# Arabidopsis thaliana At1g36730 (Probable eukaryotic translation initiation factor 5-1)

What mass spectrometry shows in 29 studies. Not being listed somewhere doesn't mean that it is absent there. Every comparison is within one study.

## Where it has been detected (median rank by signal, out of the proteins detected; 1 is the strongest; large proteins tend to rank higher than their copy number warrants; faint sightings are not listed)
cell suspension culture  #1100 of 4800 (1 study)
root  #1700 of 6200 (4 studies, 1600 to 4600)
leaf  #1500 of 4300 (1 study)
rosette  #1400 of 3600 (2 studies, 1100 to 1800)
whole plant  #1900 of 5600 (4 studies, 1300 to 2900)
seed  #1800 of 4600 (2 studies, 810 to 2900)
mature pollen  #1800 of 3700 (1 study)
shoot  #2300 of 5200 (2 studies, 2200 to 2400)
seedling  #2300 of 4500 (10 studies, middle half 2200 to 2800)
dry seed  #1900 of 2800 (1 study)

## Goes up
phosphate vs phosphate-starved, in Arabidopsis thaliana suspension cell cultures: 4-fold (n=4)
phosphite vs phosphate-starved, in Arabidopsis thaliana suspension cell cultures: 2.2-fold (n=4)
phosphate vs phosphite, in Arabidopsis thaliana suspension cell cultures: 1.8-fold (n=4)
Cvi-0 vs Col-0, imbibed seeds, polysomal fraction, in seeds of Arabidopsis thaliana accession Cvi-0 vs seeds of Arabidopsis thaliana accession Col-0: 2.3-fold (n=3)

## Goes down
96 h white light vs 0 h (etiolated), in whole seedlings of Arabidopsis thaliana Col-0 grown 3 days in the dark: 1.6-fold (n=3)
var1-1 mutant vs wild type, under cold stress at 12 °C, in whole Arabidopsis thaliana plants: 1.9-fold (n=3)

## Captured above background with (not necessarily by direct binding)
YFP-RH3 pull-down vs untransformed control, Pst DC3000 hrcC- inoculated, in anti-GFP pull-downs from leaves of adult Arabidopsis thaliana plants inoculated with Pseudomonas syringae pv. tomato DC3000 hrcC-: quantified only in RH3 hrcC- (n=3)
YFP-RH3 pull-down vs untransformed control, Pst DC3000 (HopZ1a) inoculated, in anti-GFP pull-downs from leaves of adult Arabidopsis thaliana plants inoculated with Pseudomonas syringae pv. tomato DC3000 (HopZ1a): quantified only in RH3 HopZ1a (n=3)